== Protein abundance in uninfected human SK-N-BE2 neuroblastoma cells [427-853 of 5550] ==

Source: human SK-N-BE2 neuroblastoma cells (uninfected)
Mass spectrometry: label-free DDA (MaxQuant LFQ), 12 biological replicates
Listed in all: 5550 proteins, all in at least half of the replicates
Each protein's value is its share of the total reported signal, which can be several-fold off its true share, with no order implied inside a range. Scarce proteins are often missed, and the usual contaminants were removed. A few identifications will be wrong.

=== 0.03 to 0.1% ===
ABCF1 ATP-binding cassette sub-family F member 1
ACACA Acetyl-CoA carboxylase 1
ACIN1 Apoptotic chromatin condensation inducer 1
ACOT7 Cytosolic acyl coenzyme A thioester hydrolase
ACTR1A Alpha-centractin
ADNP Activity-dependent neuroprotector homeobox protein
AHSA1 Activator of 90 kDa heat shock protein ATPase homolog 1
AIFM1 Apoptosis-inducing factor 1, mitochondrial
AK2 Adenylate kinase 2, mitochondrial
ALDH7A1 Alpha-aminoadipic semialdehyde dehydrogenase
ANK2 Ankyrin-2
ANXA5 Annexin A5
AP2A2 AP-2 complex subunit alpha-2
AP2B1 AP-2 complex subunit beta
API5 Apoptosis inhibitor 5
ARCN1 Coatomer subunit delta
ARF1/ARF3 ADP-ribosylation factor 1
ATAD2 ATPase family AAA domain-containing protein 2
ATAD3A/ATAD3B ATPase family AAA domain-containing protein 3A
ATP5F1C ATP synthase F(1) complex subunit gamma, mitochondrial
ATP5PO ATP synthase peripheral stalk subunit OSCP, mitochondrial
B4DLN1 Mitochondrial dicarboxylate carrier
BAZ1B Tyrosine-protein kinase BAZ1B
BUB3 Mitotic checkpoint protein BUB3
CALU Calumenin
CAP1 Adenylyl cyclase-associated protein 1
CAPRIN1 Caprin-1
CAPZA1 F-actin-capping protein subunit alpha-1
CAPZB F-actin-capping protein subunit beta
CBS Cystathionine beta-synthase
CBX5 Chromobox protein homolog 5
CCDC47 PAT complex subunit CCDC47
CDK1 Cyclin-dependent kinase 1
CEBPZ CCAAT/enhancer-binding protein zeta
CENPF Centromere protein F
CEP170 Centrosomal protein of 170 kDa
CIRBP Cold-inducible RNA-binding protein
CKAP4 Cytoskeleton-associated protein 4
CKMT1A Creatine kinase U-type, mitochondrial
CLIC1 Chloride intracellular channel protein 1
CNN3 Calponin-3
COPB1 Coatomer subunit beta
COPB2 Coatomer subunit beta'
COPG1 Coatomer subunit gamma-1
CORO1C Coronin-1C
COX5A Cytochrome c oxidase subunit 5A, mitochondrial
COX5B Cytochrome c oxidase subunit 5B, mitochondrial
CPNE3 Copine-3
CSDE1 Cold shock domain-containing protein E1
CTTN Src substrate cortactin
CYB5R3 NADH-cytochrome b5 reductase 3
CYGB Cytoglobin
DAZAP1 DAZ-associated protein 1
DCTN1 Dynactin subunit 1
DCTN2 Dynactin subunit 2
DDX18 ATP-dependent RNA helicase DDX18
DDX23 Probable ATP-dependent RNA helicase DDX23
DDX24 ATP-dependent RNA helicase DDX24
DDX42 ATP-dependent RNA helicase DDX42
DDX46 Probable ATP-dependent RNA helicase DDX46
DECR1 2,4-dienoyl-CoA reductase [(3E)-enoyl-CoA-producing], mitochondrial
DEK Protein DEK
DKC1 H/ACA ribonucleoprotein complex subunit DKC1
DLAT Dihydrolipoyllysine-residue acetyltransferase component of pyruvate dehydrogenase complex, mitochondrial
DLD Dihydrolipoyl dehydrogenase, mitochondrial
DNM2 Dynamin-2
DST Dystonin
DYNLL1 Dynein light chain 1, cytoplasmic
EIF3E Eukaryotic translation initiation factor 3 subunit E
EIF3G Eukaryotic translation initiation factor 3 subunit G
EIF3I Eukaryotic translation initiation factor 3 subunit I
EIF4B Eukaryotic translation initiation factor 4B
EIF4G2 Eukaryotic translation initiation factor 4 gamma 2
EIF4H Eukaryotic translation initiation factor 4H
EML4 Echinoderm microtubule-associated protein-like 4
ENAH Protein enabled homolog
ENO2 Gamma-enolase
ERH Enhancer of rudimentary homolog
ETFA Electron transfer flavoprotein subunit alpha, mitochondrial
EZR Ezrin
FARSA Phenylalanine--tRNA ligase alpha subunit
FEN1 Flap endonuclease 1
FERMT2 Fermitin family homolog 2
FKBP10 Peptidyl-prolyl cis-trans isomerase FKBP10
FKBP3 Peptidyl-prolyl cis-trans isomerase FKBP3
FMC1/LUC7L2 Protein FMC1 homolog
FXR1 RNA-binding protein FXR1
GARS1 Glycine--tRNA ligase
GART Trifunctional purine biosynthetic protein adenosine-3
GDI1 Rab GDP dissociation inhibitor alpha
GEMIN5 Gem-associated protein 5
GET3 ATPase GET3
GLRX3 Glutaredoxin-3
GLS Glutaminase kidney isoform, mitochondrial
GLUD1/GLUD2 Glutamate dehydrogenase 1, mitochondrial
GNAO1 Guanine nucleotide-binding protein G(o) subunit alpha
GNAS Guanine nucleotide-binding protein G(s) subunit alpha isoforms short
GNL3 Guanine nucleotide-binding protein-like 3
GSPT1 Eukaryotic peptide chain release factor GTP-binding subunit ERF3A
GSR Glutathione reductase, mitochondrial
H1-0 Histone H1.0
H2BC21 Histone H2B type 2-E
H3C1/H3-5 Histone H3.1
HADH Hydroxyacyl-coenzyme A dehydrogenase, mitochondrial
HCFC1 Host cell factor 1
HDLBP Vigilin
HEATR1 HEAT repeat-containing protein 1
HSPB1 Heat shock protein beta-1
HUWE1 E3 ubiquitin-protein ligase HUWE1
IARS2 Isoleucine--tRNA ligase, mitochondrial
IPO4 Importin-4
IPO5 Importin-5
IPO9 Importin-9
IQGAP1 Ras GTPase-activating-like protein IQGAP1
JPT1 Jupiter microtubule associated homolog 1
KARS1 Lysine--tRNA ligase
KIF21A Kinesin-like protein KIF21A
KIF5C Kinesin heavy chain isoform 5C
LAP3 Cytosol aminopeptidase
LARP1 La-related protein 1
LRRC47 Leucine-rich repeat-containing protein 47
LYN Tyrosine-protein kinase Lyn
MAP4 Microtubule-associated protein 4
MAPRE1 Microtubule-associated protein RP/EB family member 1
MARS1 Methionine--tRNA ligase, cytoplasmic
MDN1 Midasin
MRE11 Double-strand break repair protein MRE11
MT-CO2 Cytochrome c oxidase subunit 2
MTA2 Metastasis-associated protein MTA2
MTDH Protein LYRIC
MTREX Exosome RNA helicase MTR4
MYEF2 Myelin expression factor 2
NAA15 N-alpha-acetyltransferase 15, NatA auxiliary subunit
NACA Nascent polypeptide-associated complex subunit alpha, muscle-specific form
NAP1L1 Nucleosome assembly protein 1-like 1
NAP1L4 Nucleosome assembly protein 1-like 4
NAT10 RNA cytidine acetyltransferase
NEFL Neurofilament light polypeptide
NIPSNAP1 Protein NipSnap homolog 1
NME1 Nucleoside diphosphate kinase A
NOP2 28S rRNA (cytosine(4447)-C(5))-methyltransferase
NPEPPS Puromycin-sensitive aminopeptidase
NSF Vesicle-fusing ATPase
NUP155 Nuclear pore complex protein Nup155
NUP205 Nuclear pore complex protein Nup205
NUP93 Nuclear pore complex protein Nup93
NUTF2 Nuclear transport factor 2
OAT Ornithine aminotransferase, mitochondrial
OLA1 Obg-like ATPase 1
PABPC4 Polyadenylate-binding protein 4
PCMT1 Protein-L-isoaspartate(D-aspartate) O-methyltransferase
PDS5A Sister chromatid cohesion protein PDS5 homolog A
PFKP ATP-dependent 6-phosphofructokinase, platelet type
PGRMC1 Membrane-associated progesterone receptor component 1
PHIP PH-interacting protein
PHOX2A Paired mesoderm homeobox protein 2A
PNN Pinin
PNP Purine nucleoside phosphorylase
POLR2A DNA-directed RNA polymerase II subunit RPB1
POP1 Ribonucleases P/MRP protein subunit POP1
PPM1G Protein phosphatase 1G
PRDX5 Peroxiredoxin-5, mitochondrial
PSAP Prosaposin
PSMA1 Proteasome subunit alpha type-1
PSMA4 Proteasome subunit alpha type-4
PSMA5 Proteasome subunit alpha type-5
PSMA6 Proteasome subunit alpha type-6
PSMA7 Proteasome subunit alpha type-7
PSMB1 Proteasome subunit beta type-1
PSMB5 Proteasome subunit beta type-5
PSMC1 26S proteasome regulatory subunit 4
PSMC2 26S proteasome regulatory subunit 7
PSMC3 26S proteasome regulatory subunit 6A
PSMC4 26S proteasome regulatory subunit 6B
PSMC5 26S proteasome regulatory subunit 8
PSMC6 26S proteasome regulatory subunit 10B
PSMD1 26S proteasome non-ATPase regulatory subunit 1
PSMD13 26S proteasome non-ATPase regulatory subunit 13
PSMD3 26S proteasome non-ATPase regulatory subunit 3
PSMD6 26S proteasome non-ATPase regulatory subunit 6
PYGB Glycogen phosphorylase, brain form
RAB11B Ras-related protein Rab-11B
RAB1A Ras-related protein Rab-1A
RAB6A Ras-related protein Rab-6A
RAB7A Ras-related protein Rab-7a
RAC1/RAC2 Ras-related C3 botulinum toxin substrate 1
RAD23B UV excision repair protein RAD23 homolog B
RANBP1 Ran-specific GTPase-activating protein
RANGAP1 Ran GTPase-activating protein 1
RBM25 RNA-binding protein 25
RBM39 RNA-binding protein 39
RCC1 Regulator of chromosome condensation
RPL13A Large ribosomal subunit protein uL13
RPL22 Large ribosomal subunit protein eL22
RPL24 Large ribosomal subunit protein eL24
RPL28 Large ribosomal subunit protein eL28
RPL29 Large ribosomal subunit protein eL29
RPL35 Large ribosomal subunit protein uL29
RPL36 Large ribosomal subunit protein eL36
RPLP1 Large ribosomal subunit protein P1
RPS10
RPS15 Small ribosomal subunit protein uS19
RPS24 Small ribosomal subunit protein eS24
RPS27 Small ribosomal subunit protein eS27
RRP12 RRP12-like protein
RRP1B Ribosomal RNA processing protein 1 homolog B
RTN4 Reticulon-4
RUVBL1 RuvB-like 1
RUVBL2 RuvB-like 2
SART1 U4/U6.U5 tri-snRNP-associated protein 1
SEPTIN11 Septin-11
SEPTIN2 Septin-2
SEPTIN7 Septin-7
SERPINH1 Serpin H1
SF1 Splicing factor 1
SF3A3 Splicing factor 3A subunit 3
SLC25A13 Electrogenic aspartate/glutamate antiporter SLC25A13, mitochondrial
SLC25A24 Mitochondrial adenyl nucleotide antiporter SLC25A24
SLC25A5 ADP/ATP translocase 2
SLC3A2 Amino acid transporter heavy chain SLC3A2
SLIRP SRA stem-loop-interacting RNA-binding protein, mitochondrial
SMARCC2 SWI/SNF complex subunit SMARCC2
SMC2 Structural maintenance of chromosomes protein 2
SMC4 Structural maintenance of chromosomes protein 4
SNRPA U1 small nuclear ribonucleoprotein A
SNRPA1 U2 small nuclear ribonucleoprotein A'
SNRPB/SNRPN Small nuclear ribonucleoprotein-associated proteins B and B'
SNRPD1 Small nuclear ribonucleoprotein Sm D1
SNRPD3 Small nuclear ribonucleoprotein Sm D3
SNU13 NHP2-like protein 1
SRP9 Signal recognition particle 9 kDa protein
SRRT Serrate RNA effector molecule homolog
SRSF2 Serine/arginine-rich splicing factor 2
SRSF6 Serine/arginine-rich splicing factor 6
SRSF9 Serine/arginine-rich splicing factor 9
SSBP1 Single-stranded DNA-binding protein, mitochondrial
STRAP Serine-threonine kinase receptor-associated protein
TALDO1 Transaldolase
TARDBP TAR DNA-binding protein 43
TARS1 Threonine--tRNA ligase 1, cytoplasmic
TBCA Tubulin-specific chaperone A
TBL3 Transducin beta-like protein 3
TCERG1 Transcription elongation regulator 1
TCOF1 Treacle protein
TOMM70 Mitochondrial import receptor subunit TOM70
TOP2B DNA topoisomerase 2-beta
TRA2B Transformer-2 protein homolog beta
TTLL12 Tubulin--tyrosine ligase-like protein 12
TXNDC5 Thioredoxin domain-containing protein 5
U2AF1 Splicing factor U2AF 35 kDa subunit
U2AF2 Splicing factor U2AF 65 kDa subunit
UBAP2L Ubiquitin-associated protein 2-like
UBE2I SUMO-conjugating enzyme UBC9
UBE2N Ubiquitin-conjugating enzyme E2 N
UBTF Nucleolar transcription factor 1
UGGT1 UDP-glucose:glycoprotein glucosyltransferase 1
UPF1 Regulator of nonsense transcripts 1
UQCRC1 Cytochrome b-c1 complex subunit 1, mitochondrial
UQCRC2 Cytochrome b-c1 complex subunit 2, mitochondrial
USP7 Ubiquitin carboxyl-terminal hydrolase 7
VDAC3 Non-selective voltage-gated ion channel VDAC3
VPS35 Vacuolar protein sorting-associated protein 35
WDR36 WD repeat-containing protein 36
WDR43 WD repeat-containing protein 43
XPO5 Exportin-5
XRN2 5'-3' exoribonuclease 2
YWHAB 14-3-3 protein beta/alpha
YWHAH 14-3-3 protein eta
ZNF512 Zinc finger protein 512

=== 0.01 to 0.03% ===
ACSL1 Long-chain-fatty-acid--CoA ligase 1
ACSL3 Fatty acid CoA ligase Acsl3
ACTN4 Alpha-actinin-4
ADH5 Alcohol dehydrogenase class-3
AHCTF1 Protein ELYS
AIMP1 Aminoacyl tRNA synthase complex-interacting multifunctional protein 1
AKR1A1 Aldo-keto reductase family 1 member A1
ALDH1L2 Mitochondrial 10-formyltetrahydrofolate dehydrogenase
ALDH2 Aldehyde dehydrogenase, mitochondrial
ALDOC Fructose-bisphosphate aldolase C
ANKLE2 Ankyrin repeat and LEM domain-containing protein 2
AP3D1 AP-3 complex subunit delta-1
APMAP Adipocyte plasma membrane-associated protein
ATP5PB ATP synthase peripheral stalk subunit b, mitochondrial
ATXN2L Ataxin-2-like protein
BCAP31 B-cell receptor-associated protein 31
BOP1 Ribosome biogenesis protein BOP1
BRD4 Bromodomain-containing protein 4
BRIX1 Ribosome biogenesis protein BRX1 homolog
BZW2 eIF5-mimic protein 1
CBR1 Carbonyl reductase [NADPH] 1
CBX3 Chromobox protein homolog 3
CCAR1 Cell division cycle and apoptosis regulator protein 1
CD2AP CD2-associated protein
CDC5L Cell division cycle 5-like protein
CENPV Centromere protein V
CISD1 CDGSH iron-sulfur domain-containing protein 1
CLIC4 Chloride intracellular channel protein 4
CNBP CCHC-type zinc finger nucleic acid binding protein
CPSF6 Cleavage and polyadenylation specificity factor subunit 6
CTPS1 CTP synthase 1
CTSB Cathepsin B
CTSD Cathepsin D
CYFIP1 Cytoplasmic FMR1-interacting protein 1
DARS2 Aspartate--tRNA ligase, mitochondrial
DDOST Dolichyl-diphosphooligosaccharide--protein glycosyltransferase 48 kDa subunit
DDX39A ATP-dependent RNA helicase DDX39A
DLST Dihydrolipoyllysine-residue succinyltransferase component of 2-oxoglutarate dehydrogenase complex, mitochondrial
DNAJA1 DnaJ homolog subfamily A member 1
DNAJA2 DnaJ homolog subfamily A member 2
DNAJB1 DnaJ homolog subfamily B member 1
DNAJC7 DnaJ homolog subfamily C member 7
DNM1L Dynamin-1-like protein
DPYSL4 Dihydropyrimidinase-related protein 4
EBNA1BP2 Probable rRNA-processing protein EBP2
ECHS1 Enoyl-CoA hydratase, mitochondrial
EIF2S2 Eukaryotic translation initiation factor 2 subunit 2
EIF3D Eukaryotic translation initiation factor 3 subunit D
EIF3F Eukaryotic translation initiation factor 3 subunit F
EIF3H Eukaryotic translation initiation factor 3 subunit H
EIF3J Eukaryotic translation initiation factor 3 subunit J
EIF3M Eukaryotic translation initiation factor 3 subunit M
EIF5B Eukaryotic translation initiation factor 5B
EIF6 Eukaryotic translation initiation factor 6
ERP29 Endoplasmic reticulum resident protein 29
ETF1 Eukaryotic peptide chain release factor subunit 1
EXOC3 Exocyst complex component 3
EXOSC10 Exosome complex component 10
FDPS Farnesyl pyrophosphate synthase
FHL1 Four and a half LIM domains protein 1
FKBP5 Peptidyl-prolyl cis-trans isomerase FKBP5
FLNB Filamin-B
FUBP3 Far upstream element-binding protein 3
GGH Gamma-glutamyl hydrolase
GMPS GMP synthase [glutamine-hydrolyzing]
GRPEL1 GrpE protein homolog 1, mitochondrial
H0YHG0 DnaJ homolog subfamily C member 14
HDGFL2 Hepatoma-derived growth factor-related protein 2
HMGA1 High mobility group protein HMG-I/HMG-Y
HNRNPUL1 Heterogeneous nuclear ribonucleoprotein U-like protein 1
HSD17B4 Peroxisomal multifunctional enzyme type 2
IGF2BP3 Insulin-like growth factor 2 mRNA-binding protein 3
KLC1 Kinesin light chain 1
L1CAM Neural cell adhesion molecule L1
LETM1 Mitochondrial proton/calcium exchanger protein
MACF1 Microtubule actin crosslinking factor 1
MAGOHB Protein mago nashi homolog 2
MAT2A S-adenosylmethionine synthase isoform type-2
MSH2 DNA mismatch repair protein Msh2
MSH6 DNA mismatch repair protein Msh6
NCAPD2 Condensin complex subunit 1
NLN Neurolysin, mitochondrial
NUDT21 Cleavage and polyadenylation specificity factor subunit 5
NUP153 Nuclear pore complex protein Nup153
NUP98 Nuclear pore complex protein Nup98-Nup96
OGDH 2-oxoglutarate dehydrogenase complex component E1
OTUB1 Ubiquitin thioesterase OTUB1
PAFAH1B1 Platelet-activating factor acetylhydrolase IB subunit beta
PAFAH1B2 Platelet-activating factor acetylhydrolase IB subunit alpha2
PAFAH1B3 Platelet-activating factor acetylhydrolase IB subunit alpha1
PAK2 Serine/threonine-protein kinase PAK 2
PDHA1 Pyruvate dehydrogenase E1 component subunit alpha, somatic form, mitochondrial
PELP1 Proline-, glutamic acid- and leucine-rich protein 1
PES1 Pescadillo homolog
PLXNA1 Plexin-A1
PNPT1 Polyribonucleotide nucleotidyltransferase 1, mitochondrial
POLR2B DNA-directed RNA polymerase II subunit RPB2
PREP Prolyl endopeptidase
PRMT5 Protein arginine N-methyltransferase 5
PRPF6 Pre-mRNA-processing factor 6
PRRC2C Protein PRRC2C
PSAT1 Phosphoserine aminotransferase
PSMA3 Proteasome subunit alpha type-3
PSME3 Proteasome activator complex subunit 3
PUM3 Pumilio homolog 3
PUS7 Pseudouridylate synthase 7 homolog
RAB10 Ras-related protein Rab-10
RAB2A Ras-related protein Rab-2A
RAB5C Ras-related protein Rab-5C
RBBP7 Histone-binding protein RBBP7
RBM28 RNA-binding protein 28
RBM8A RNA-binding protein 8A
RDX Radixin
RHOA Transforming protein RhoA
RIF1 Telomere-associated protein RIF1
RNPEP Aminopeptidase B
RO60 RNA-binding protein RO60
RPA1 Replication protein A 70 kDa DNA-binding subunit
RPL34 Large ribosomal subunit protein eL34
RPL35A Large ribosomal subunit protein eL33
RPS21 Small ribosomal subunit protein eS21
RPS23 Small ribosomal subunit protein uS12
RPS26/RPS26P11 Small ribosomal subunit protein eS26
RRS1 Ribosome biogenesis regulatory protein homolog
RSF1 Remodeling and spacing factor 1
RTRAF RNA transcription, translation and transport factor protein
S100A6 Protein S100-A6
SART3 Spliceosome associated factor 3, U4/U6 recycling protein
SDHB Succinate dehydrogenase [ubiquinone] iron-sulfur subunit, mitochondrial
SEC22B Vesicle-trafficking protein SEC22b
SEC63 Translocation protein SEC63 homolog
SLC25A11 Mitochondrial 2-oxoglutarate/malate carrier protein
SMARCC1 SWI/SNF complex subunit SMARCC1
SMU1 WD40 repeat-containing protein SMU1
SON Protein SON
SORD Sorbitol dehydrogenase
SPTBN2 Spectrin beta chain, non-erythrocytic 2
SRP68 Signal recognition particle subunit SRP68
SRP72 Signal recognition particle subunit SRP72
STMN2 Stathmin-2
STOML2 Stomatin-like protein 2, mitochondrial
STT3A Dolichyl-diphosphooligosaccharide--protein glycosyltransferase subunit STT3A
SUGP2 SURP and G-patch domain-containing protein 2
SUMO2 Small ubiquitin-related modifier 2
SYNE2 Nesprin-2
TECR Very-long-chain enoyl-CoA reductase
TIMM44 Mitochondrial import inner membrane translocase subunit TIM44
TMSB10 Thymosin beta-10
U2SURP U2 snRNP-associated SURP motif-containing protein
UBE2V1 Ubiquitin-conjugating enzyme E2 variant 1
UBR4 E3 ubiquitin-protein ligase UBR4
USP5 Ubiquitin carboxyl-terminal hydrolase 5
UTP20 Small subunit processome component 20 homolog
VAPA Vesicle-associated membrane protein-associated protein A
VAT1 Synaptic vesicle membrane protein VAT-1 homolog
WDR12 Ribosome biogenesis protein WDR12
WDR3 WD repeat-containing protein 3
YLPM1 YLP motif-containing protein 1